== Chlorocebus sabaeus WDR43 (WD repeat domain 43) ==

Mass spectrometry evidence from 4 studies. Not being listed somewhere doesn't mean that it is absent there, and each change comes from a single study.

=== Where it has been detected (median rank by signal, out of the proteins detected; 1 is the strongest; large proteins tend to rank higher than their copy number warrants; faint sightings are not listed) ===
• COS-7 cells | no. 1300 of 7900 (1 study)
• Vero E6 cells (Chlorocebus sabaeus with Severe acute respiratory syndrome coronavirus 2) | no. 1900 of 4400 (3 studies, 1500 to 2300)
• Vero E6 cells | no. 2300 of 5100 (2 studies, 2100 to 2600)